## Schizosaccharomyces pombe pac1 Double-strand-specific pac1 ribonuclease

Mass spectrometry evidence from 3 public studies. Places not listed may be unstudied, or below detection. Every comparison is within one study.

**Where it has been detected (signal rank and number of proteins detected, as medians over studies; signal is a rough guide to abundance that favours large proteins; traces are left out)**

  cultured cells; no. 2000 of 3000 (2 studies, 1600 to 2400)

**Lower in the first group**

  phosphate-free medium for 4 h vs before starvation, in Schizosaccharomyces pombe whole-cell lysates: 1.4-fold
  phosphate-free medium for 8 h vs before starvation, in Schizosaccharomyces pombe whole-cell lysates: 1.7-fold
  phosphate-free medium for 12 h vs before starvation, in Schizosaccharomyces pombe whole-cell lysates: 1.9-fold
  phosphate-free medium for 24 h vs before starvation, in Schizosaccharomyces pombe whole-cell lysates: 1.8-fold